== etfdh Electron transfer flavoprotein-ubiquinone oxidoreductase, Danio rerio ==

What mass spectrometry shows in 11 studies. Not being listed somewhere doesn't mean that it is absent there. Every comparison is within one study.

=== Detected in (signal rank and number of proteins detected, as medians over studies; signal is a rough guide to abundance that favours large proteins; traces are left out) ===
ventricle | #140 of 5000 (1 study)
atrium | #230 of 5300 (1 study)
heart | #170 of 1200 (1 study)
liver | #390 of 3000 (2 studies, 300 to 490)
heart atrium | #310 of 830 (1 study)
heart ventricle | #240 of 440 (1 study)
larval trunk | #940 of 5700 (1 study)
sperm | #860 of 4700 (1 study)
PAC2 cells | #1900 of 6400 (1 study)
eye | #1300 of 2700 (1 study)

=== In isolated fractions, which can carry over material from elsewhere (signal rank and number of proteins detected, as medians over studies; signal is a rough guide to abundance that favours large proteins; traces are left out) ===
skeletal muscle, mitochondria | #58 of 1100 (1 study)

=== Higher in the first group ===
day 14 (stationary phase) vs day 8 (exponential phase) — zebrafish PAC2 embryonic cell line cultured cells — 1.7-fold (n=4)
day 28 (late stationary phase) vs day 4 (early exponential phase) — zebrafish PAC2 embryonic cell line cultured cells — 1.9-fold (n=3)
day 18 (early stationary phase) vs day 7 (mid-exponential phase) — zebrafish PAC2 embryonic cell line cultured cells — 1.8-fold (n=3)